# mov10b.2, Putative helicase mov-10-B.2 in Danio rerio

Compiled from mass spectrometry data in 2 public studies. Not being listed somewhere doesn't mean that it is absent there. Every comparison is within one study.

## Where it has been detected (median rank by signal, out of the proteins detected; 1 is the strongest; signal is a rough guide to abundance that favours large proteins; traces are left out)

- liver: #2700 of 5200 (1 study)
- PAC2 cells: #4200 of 6400 (1 study)

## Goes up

- day 14 (stationary phase) vs day 8 (exponential phase), in zebrafish PAC2 embryonic cell line cultured cells: 1.9-fold (n=4)